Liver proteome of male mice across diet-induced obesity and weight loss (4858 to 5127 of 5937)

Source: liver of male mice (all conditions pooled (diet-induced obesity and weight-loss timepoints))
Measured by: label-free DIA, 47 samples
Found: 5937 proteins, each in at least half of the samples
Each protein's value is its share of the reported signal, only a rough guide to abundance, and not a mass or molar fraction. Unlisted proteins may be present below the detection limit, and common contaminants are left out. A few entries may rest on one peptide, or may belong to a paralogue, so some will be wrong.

Ago1 (Protein argonaute-1): 5.1 ppm; Mpeg1 (Macrophage-expressed gene 1 protein): 5.1 ppm; Fbxw11 (F-box/WD repeat-containing protein 11): 5.1 ppm; Vps37a (Vacuolar protein sorting-associated protein 37A): 5.1 ppm; Gpr107 (Protein GPR107): 5.1 ppm; Edem3 (ER degradation-enhancing alpha-mannosidase-like protein 3): 5.1 ppm; Chm (Rab proteins geranylgeranyltransferase component A 1): 5.1 ppm; Mettl3 (N(6)-adenosine-methyltransferase catalytic subunit METTL3): 5.1 ppm; Ogfod2 (2-oxoglutarate and iron-dependent oxygenase domain-containing protein 2): 5.1 ppm; Art4 (Ecto-ADP-ribosyltransferase 4): 5.1 ppm; Ankrd46 (Ankyrin repeat domain-containing protein 46): 5.1 ppm; Scamp2 (Secretory carrier-associated membrane protein 2): 5 ppm; Nde1 (Nuclear distribution protein nudE homolog 1): 5 ppm; Ercc2 (General transcription and DNA repair factor IIH helicase subunit XPD): 5 ppm; Gabarapl2 (Gamma-aminobutyric acid receptor-associated protein-like 2): 5 ppm; Seh1l (Nucleoporin SEH1): 5 ppm; Nelfe (Negative elongation factor E): 5 ppm; Pdcd2 (Programmed cell death protein 2): 5 ppm; Dip2a (Disco-interacting protein 2 homolog A): 5 ppm; Trmt6 (tRNA (adenine(58)-N(1))-methyltransferase non-catalytic subunit TRM6): 5 ppm; Dars2 (Aspartate--tRNA ligase, mitochondrial): 5 ppm; Q9CWU4 (UPF0690 protein C1orf52 homolog): 5 ppm.
Kif2a (Kinesin-like protein KIF2A): 5 ppm; Morf4l1 (Mortality factor 4-like protein 1): 5 ppm; Atp6v0a2 (V-type proton ATPase 116 kDa subunit a 2): 5 ppm; Chrac1 (Chromatin accessibility complex protein 1): 5 ppm; Acot11 (Acyl-coenzyme A thioesterase 11): 5 ppm; Smg7 (Nonsense-mediated mRNA decay factor SMG7): 4.9 ppm; Pxdn (Peroxidasin homolog): 4.9 ppm; Apof (Apolipoprotein F): 4.9 ppm; Pik3cb (Phosphatidylinositol 4,5-bisphosphate 3-kinase catalytic subunit beta isoform): 4.9 ppm; Arid1a (AT-rich interactive domain-containing protein 1A): 4.9 ppm; Tsen34 (tRNA-splicing endonuclease subunit Sen34): 4.9 ppm; Mlf2 (Myeloid leukemia factor 2): 4.9 ppm; Qpctl (Glutaminyl-peptide cyclotransferase-like protein): 4.9 ppm; Ncf2 (Neutrophil cytosol factor 2): 4.9 ppm; Tmub1 (Transmembrane and ubiquitin-like domain-containing protein 1): 4.9 ppm; Cyp4f3 (Cytochrome P450 4F3): 4.9 ppm; Qsox1 (Sulfhydryl oxidase 1): 4.9 ppm; Strbp (Spermatid perinuclear RNA-binding protein): 4.9 ppm; Gatb (Glutamyl-tRNA(Gln) amidotransferase subunit B, mitochondrial): 4.9 ppm; Ints4 (Integrator complex subunit 4): 4.9 ppm; Golga3 (Golgin subfamily A member 3): 4.9 ppm; Strn4 (Striatin-4): 4.9 ppm.
Rab31 (Ras-related protein Rab-31): 4.9 ppm; Kalrn (Kalirin): 4.9 ppm; Dapk2 (Death-associated protein kinase 2): 4.8 ppm; Plpp6 (Polyisoprenoid diphosphate/phosphate phosphohydrolase PLPP6): 4.8 ppm; Fyttd1 (UAP56-interacting factor): 4.8 ppm; Tmtc3 (Protein O-mannosyl-transferase TMTC3): 4.8 ppm; Esrrb (Steroid hormone receptor ERR2): 4.8 ppm; Ddx41 (Probable ATP-dependent RNA helicase DDX41): 4.8 ppm; Diaph2 (Protein diaphanous homolog 2): 4.8 ppm; Zfyve26 (Zinc finger FYVE domain-containing protein 26): 4.8 ppm; Rps6kb1 (Ribosomal protein S6 kinase beta-1): 4.8 ppm; Itga9 (Integrin alpha-9): 4.8 ppm; Pdcd11 (Protein RRP5 homolog): 4.8 ppm; Nrbp1 (Nuclear receptor-binding protein): 4.8 ppm; Exosc5 (Exosome complex component RRP46): 4.8 ppm; Vps4a (Vacuolar protein sorting-associated protein 4A): 4.8 ppm; Utp14a (U3 small nucleolar RNA-associated protein 14 homolog A): 4.8 ppm; Smpd4 (Sphingomyelin phosphodiesterase 4): 4.8 ppm; Rps6kb2 (Ribosomal protein S6 kinase beta-2): 4.8 ppm; Rabgap1 (Rab GTPase-activating protein 1): 4.8 ppm; Dennd1a (DENN domain-containing protein 1A): 4.8 ppm; Ank1 (Ankyrin-1): 4.8 ppm.
Cdh13 (Cadherin-13): 4.7 ppm; Ltv1 (Protein LTV1 homolog): 4.7 ppm; Krt7 (Keratin, type II cytoskeletal 7): 4.7 ppm; Atg4a (Cysteine protease ATG4A): 4.7 ppm; Trmt61a (tRNA (adenine(58)-N(1))-methyltransferase catalytic subunit TRMT61A): 4.7 ppm; Tom1l1 (TOM1-like protein 1): 4.7 ppm; Rbm33 (RNA-binding protein 33): 4.7 ppm; Mustn1 (Musculoskeletal embryonic nuclear protein 1): 4.7 ppm; Golga7 (Golgin subfamily A member 7): 4.7 ppm; Micu2 (Calcium uptake protein 2, mitochondrial): 4.7 ppm; Wdr44 (WD repeat-containing protein 44): 4.7 ppm; Yipf6 (Protein YIPF6): 4.7 ppm; Anxa13 (Annexin A13): 4.7 ppm; Grtp1 (Growth hormone-regulated TBC protein 1): 4.7 ppm; Thoc7 (THO complex subunit 7 homolog): 4.7 ppm; Dnajc5 (DnaJ homolog subfamily C member 5): 4.7 ppm; Tmem222 (Transmembrane protein 222): 4.7 ppm; Myo7a (Unconventional myosin-VIIa): 4.7 ppm; Rbm4 (RNA-binding protein 4): 4.7 ppm; Ccdc91 (Coiled-coil domain-containing protein 91): 4.7 ppm; Bod1l (Biorientation of chromosomes in cell division protein 1-like 1): 4.7 ppm; D2hgdh (D-2-hydroxyglutarate dehydrogenase, mitochondrial): 4.6 ppm.
Casc3 (Protein CASC3): 4.6 ppm; Msh6 (DNA mismatch repair protein Msh6): 4.6 ppm; Tmem208 (Transmembrane protein 208): 4.6 ppm; Gabpa (GA-binding protein alpha chain): 4.6 ppm; Wdr7 (WD repeat-containing protein 7): 4.6 ppm; Aldh18a1 (Delta-1-pyrroline-5-carboxylate synthase): 4.6 ppm; Tut1 (Speckle targeted PIP5K1A-regulated poly(A) polymerase): 4.6 ppm; Gata4 (Transcription factor GATA-4): 4.6 ppm; Dhx58 (ATP-dependent RNA helicase DHX58): 4.6 ppm; Lrch1 (Leucine-rich repeat and calponin homology domain-containing protein 1): 4.6 ppm; Slc37a2 (Glucose-6-phosphate exchanger SLC37A2): 4.6 ppm; Igfals (Insulin-like growth factor-binding protein complex acid labile subunit): 4.6 ppm; Thnsl1 (Threonine synthase-like 1): 4.5 ppm; Kiaa0319l (Dyslexia-associated protein KIAA0319-like protein): 4.5 ppm; Exog (Nuclease EXOG, mitochondrial): 4.5 ppm; Dis3l (DIS3-like exonuclease 1): 4.5 ppm; Tbxas1 (Thromboxane-A synthase): 4.5 ppm; Exosc1 (Exosome complex component CSL4): 4.5 ppm; Adgre5 (Adhesion G protein-coupled receptor E5): 4.5 ppm; Slc4a10 (Sodium-driven chloride bicarbonate exchanger): 4.5 ppm; Pycr2 (Pyrroline-5-carboxylate reductase 2): 4.5 ppm; Keap1 (Kelch-like ECH-associated protein 1): 4.5 ppm.
Pdlim7 (PDZ and LIM domain protein 7): 4.5 ppm; Wdr18 (WD repeat-containing protein 18): 4.5 ppm; Senp3 (Sentrin-specific protease 3): 4.5 ppm; Lyrm7 (Complex III assembly factor LYRM7): 4.5 ppm; Coa6 (Cytochrome c oxidase assembly factor 6 homolog): 4.5 ppm; Epn2 (Epsin-2): 4.5 ppm; Plekho2 (Pleckstrin homology domain-containing family O member 2): 4.5 ppm; Oma1 (Metalloendopeptidase OMA1, mitochondrial): 4.5 ppm; Dxo (Decapping and exoribonuclease protein): 4.5 ppm; Gucy1a1 (Guanylate cyclase soluble subunit alpha-1): 4.5 ppm; Rnf2 (E3 ubiquitin-protein ligase RING2): 4.5 ppm; Cyp2b9 (Cytochrome P450 2B9): 4.5 ppm; Tbk1 (Serine/threonine-protein kinase TBK1): 4.4 ppm; Manbal (Protein MANBAL): 4.4 ppm; Zdhhc21 (Palmitoyltransferase ZDHHC21): 4.4 ppm; Rnf126 (E3 ubiquitin-protein ligase RNF126): 4.4 ppm; P4ha1 (Prolyl 4-hydroxylase subunit alpha-1): 4.4 ppm; Heatr5b (HEAT repeat-containing protein 5B): 4.4 ppm; Camsap3 (Calmodulin-regulated spectrin-associated protein 3): 4.4 ppm; Grm1 (Metabotropic glutamate receptor 1): 4.4 ppm; Zbtb7a (Zinc finger and BTB domain-containing protein 7A): 4.4 ppm; Fntb (Protein farnesyltransferase subunit beta): 4.4 ppm.
Cdk17 (Cyclin-dependent kinase 17): 4.4 ppm; Mrpl57 (Large ribosomal subunit protein mL63): 4.4 ppm; Stk16 (Serine/threonine-protein kinase 16): 4.4 ppm; Txlng (Gamma-taxilin): 4.4 ppm; Apcs (Serum amyloid P-component): 4.4 ppm; Dab2ip (Disabled homolog 2-interacting protein): 4.4 ppm; Wac (WW domain-containing adapter protein with coiled-coil): 4.4 ppm; Vps53 (Vacuolar protein sorting-associated protein 53 homolog): 4.4 ppm; Rab3d (Ras-related protein Rab-3D): 4.4 ppm; Mxra7 (Matrix-remodeling-associated protein 7): 4.4 ppm; Nfyb (Nuclear transcription factor Y subunit beta): 4.3 ppm; Lcorl (Ligand-dependent nuclear receptor corepressor-like protein): 4.3 ppm; Elmo2 (Engulfment and cell motility protein 2): 4.3 ppm; Mbd2 (Methyl-CpG-binding domain protein 2): 4.3 ppm; Trim33 (E3 ubiquitin-protein ligase TRIM33): 4.3 ppm; Rab3ip (Rab-3A-interacting protein): 4.3 ppm; Gtf3c1 (General transcription factor 3C polypeptide 1): 4.3 ppm; Tp53bp2 (Apoptosis-stimulating of p53 protein 2): 4.3 ppm; Dock7 (Dedicator of cytokinesis protein 7): 4.3 ppm; Smyd3 (Histone-lysine N-methyltransferase SMYD3): 4.3 ppm; Elp4 (Elongator complex protein 4): 4.3 ppm; Trip10 (Cdc42-interacting protein 4): 4.3 ppm.
Gpnmb (Transmembrane glycoprotein NMB): 4.3 ppm; Slc6a9 (Sodium- and chloride-dependent glycine transporter 1): 4.3 ppm; Ttc27 (Tetratricopeptide repeat protein 27): 4.3 ppm; Fkbp9 (Peptidyl-prolyl cis-trans isomerase FKBP9): 4.3 ppm; Msh2 (DNA mismatch repair protein Msh2): 4.3 ppm; Ints1 (Integrator complex subunit 1): 4.3 ppm; Anapc4 (Anaphase-promoting complex subunit 4): 4.3 ppm; Rtp3 (Receptor-transporting protein 3): 4.3 ppm; Bfar (Bifunctional apoptosis regulator): 4.3 ppm; Gipc1 (PDZ domain-containing protein GIPC1): 4.3 ppm; Casp1 (Caspase-1): 4.3 ppm; Plp2 (Proteolipid protein 2): 4.3 ppm; Clasp1 (CLIP-associating protein 1): 4.3 ppm; Grn (Progranulin): 4.3 ppm; Ints6 (Integrator complex subunit 6): 4.2 ppm; Bmal1 (Basic helix-loop-helix ARNT-like protein 1): 4.2 ppm; Galnt12 (Polypeptide N-acetylgalactosaminyltransferase 12): 4.2 ppm; Nudcd3 (NudC domain-containing protein 3): 4.2 ppm; Wdr6 (tRNA (34-2'-O)-methyltransferase regulator WDR6): 4.2 ppm; Mthfr (Methylenetetrahydrofolate reductase (NADPH)): 4.2 ppm; Atrn (Attractin): 4.2 ppm; Lad1 (Ladinin-1): 4.2 ppm.
Parn (Poly(A)-specific ribonuclease PARN): 4.2 ppm; Galnt2 (Polypeptide N-acetylgalactosaminyltransferase 2): 4.2 ppm; Ftsj3 (pre-rRNA 2'-O-ribose RNA methyltransferase FTSJ3): 4.2 ppm; Mtmr6 (Phosphatidylinositol-3,5-bisphosphate 3-phosphatase MTMR6): 4.2 ppm; Cd151 (CD151 antigen): 4.2 ppm; Col12a1 (Collagen alpha-1(XII) chain): 4.2 ppm; P01636 (Ig kappa chain V-V region MOPC 149): 4.2 ppm; Ppan (Suppressor of SWI4 1 homolog): 4.2 ppm; Tnip2 (TNFAIP3-interacting protein 2): 4.2 ppm; Upp1 (Uridine phosphorylase 1): 4.2 ppm; Tnrc6c (Trinucleotide repeat-containing gene 6C protein): 4.2 ppm; Tubgcp2 (Gamma-tubulin complex component 2): 4.2 ppm; Dtnbp1 (Dysbindin): 4.2 ppm; Sfr1 (Swi5-dependent recombination DNA repair protein 1 homolog): 4.2 ppm; Exoc6 (Exocyst complex component 6): 4.2 ppm; Frmd8 (FERM domain-containing protein 8): 4.2 ppm; Tfb2m (Dimethyladenosine transferase 2, mitochondrial): 4.2 ppm; Slc7a6os (Probable RNA polymerase II nuclear localization protein SLC7A6OS): 4.2 ppm; Slc22a4 (Solute carrier family 22 member 4): 4.2 ppm; Cdh5 (Cadherin-5): 4.2 ppm; Rbbp6 (E3 ubiquitin-protein ligase RBBP6): 4.1 ppm; Prorp (Mitochondrial ribonuclease P catalytic subunit): 4.1 ppm.
Ipo8 (Importin-8): 4.1 ppm; Slc20a2 (Sodium-dependent phosphate transporter 2): 4.1 ppm; Vamp4 (Vesicle-associated membrane protein 4): 4.1 ppm; Xab2 (Pre-mRNA-splicing factor SYF1): 4.1 ppm; Map4k5 (Mitogen-activated protein kinase kinase kinase kinase 5): 4.1 ppm; Znf830 (Zinc finger protein 830): 4.1 ppm; Itgb3 (Integrin beta-3): 4.1 ppm; Wipi1 (WD repeat domain phosphoinositide-interacting protein 1): 4.1 ppm; Ubr3 (E3 ubiquitin-protein ligase UBR3): 4.1 ppm; Hlcs (Biotin--protein ligase): 4.1 ppm; Optn (Optineurin): 4.1 ppm; Mphosph6 (M-phase phosphoprotein 6): 4.1 ppm; Homer1 (Homer protein homolog 1): 4.1 ppm; Dnmbp (Dynamin-binding protein): 4.1 ppm; Dmap1 (DNA methyltransferase 1-associated protein 1): 4.1 ppm; Shroom2 (Protein Shroom2): 4.1 ppm; Ubl7 (Ubiquitin-like protein 7): 4.1 ppm; Rrp12 (RRP12-like protein): 4.1 ppm; C1qa (Complement C1q subcomponent subunit A): 4.1 ppm; Adnp (Activity-dependent neuroprotector homeobox protein): 4.1 ppm; Gpc4 (Glypican-4): 4.1 ppm; Ccdc90b (Coiled-coil domain-containing protein 90B, mitochondrial): 4.1 ppm.
Cemip2 (Cell surface hyaluronidase): 4.1 ppm; Fbxl8 (F-box/LRR-repeat protein 8): 4.1 ppm; Anapc1 (Anaphase-promoting complex subunit 1): 4.1 ppm; Dpt (Dermatopontin): 4 ppm; Wdfy2 (WD repeat and FYVE domain-containing protein 2): 4 ppm; P01630 (Ig kappa chain V-II region 7S34.1): 4 ppm; Smg1 (Serine/threonine-protein kinase SMG1): 4 ppm; Atrx (Transcriptional regulator ATRX): 4 ppm; Las1l (Ribosomal biogenesis protein LAS1L): 4 ppm; Stx2 (Syntaxin-2): 4 ppm; Aven (Cell death regulator Aven): 4 ppm; Glipr2 (Golgi-associated plant pathogenesis-related protein 1): 4 ppm; Acsm2 (Acyl-coenzyme A synthetase ACSM2, mitochondrial): 4 ppm; Evl (Ena/VASP-like protein): 4 ppm; Fhip1b (FHF complex subunit HOOK-interacting protein 1B): 4 ppm; St3gal4 (CMP-N-acetylneuraminate-beta-galactosamide-alpha-2,3-sialyltransferase 4): 4 ppm; Dennd5a (DENN domain-containing protein 5A): 4 ppm; Ankle2 (Ankyrin repeat and LEM domain-containing protein 2): 4 ppm; Tbl1x (F-box-like/WD repeat-containing protein TBL1X): 4 ppm; Akap8l (A-kinase anchor protein 8-like): 4 ppm; Nop9 (Nucleolar protein 9): 4 ppm; Dip2b (Disco-interacting protein 2 homolog B): 4 ppm.
Serpina6 (Corticosteroid-binding globulin): 3.9 ppm; Notch2 (Neurogenic locus notch homolog protein 2): 3.9 ppm; Anks1a (Ankyrin repeat and SAM domain-containing protein 1A): 3.9 ppm; Krcc1 (Lysine-rich coiled-coil protein 1): 3.9 ppm; Maged1 (Melanoma-associated antigen D1): 3.9 ppm; Chd2 (Chromodomain-helicase-DNA-binding protein 2): 3.9 ppm; Gpalpp1 (GPALPP motifs-containing protein 1): 3.9 ppm; Lrrc58 (Leucine-rich repeat-containing protein 58): 3.9 ppm; Rcsd1 (CapZ-interacting protein): 3.9 ppm; Ebna1bp2 (Probable rRNA-processing protein EBP2): 3.9 ppm; Alpl (Alkaline phosphatase, tissue-nonspecific isozyme): 3.9 ppm; Tubgcp5 (Gamma-tubulin complex component 5): 3.9 ppm; Trmt5 (tRNA (guanine(37)-N(1))-methyltransferase): 3.9 ppm; Sh2b1 (SH2B adapter protein 1): 3.9 ppm; Dicer1 (Endoribonuclease Dicer): 3.9 ppm; Eef1akmt2 (EEF1A lysine methyltransferase 2): 3.9 ppm; Klhl25 (Kelch-like protein 25): 3.9 ppm; Ppil3 (Peptidyl-prolyl cis-trans isomerase-like 3): 3.9 ppm; Cnep1r1 (Nuclear envelope phosphatase-regulatory subunit 1): 3.9 ppm; Dbn1 (Drebrin): 3.9 ppm; Fez2 (Fasciculation and elongation protein zeta-2): 3.9 ppm; Paxbp1 (PAX3- and PAX7-binding protein 1): 3.9 ppm.
Afg2a (ATPase family gene 2 protein homolog A): 3.9 ppm; Eif4ebp2 (Eukaryotic translation initiation factor 4E-binding protein 2): 3.9 ppm; Mettl16 (RNA N(6)-adenosine-methyltransferase METTL16): 3.8 ppm; Crb3 (Protein crumbs homolog 3): 3.8 ppm; Hnf1a (Hepatocyte nuclear factor 1-alpha): 3.8 ppm; Arid1b (AT-rich interactive domain-containing protein 1B): 3.8 ppm.